SERF2, 4F5 domain-containing protein in Gallus gallus

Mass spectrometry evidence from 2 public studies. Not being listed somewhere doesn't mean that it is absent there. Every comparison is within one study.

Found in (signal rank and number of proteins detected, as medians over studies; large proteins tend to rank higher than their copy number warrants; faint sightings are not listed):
  chondrogenic micromass culture: no. 1300 of 5900 (1 study)
  bursa of Fabricius (Gallus gallus with Reticuloendotheliosis virus): no. 2200 of 5600 (1 study)

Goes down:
  chondrogenic micromass cultures from chicken embryonic limb bud chondroprogenitor cells | day 15 vs day 1 of chondrogenic culture | 2.1-fold (n=3)
  chondrogenic micromass cultures from chicken embryonic limb bud chondroprogenitor cells | day 6 vs day 1 of chondrogenic culture | 3.3-fold (n=3)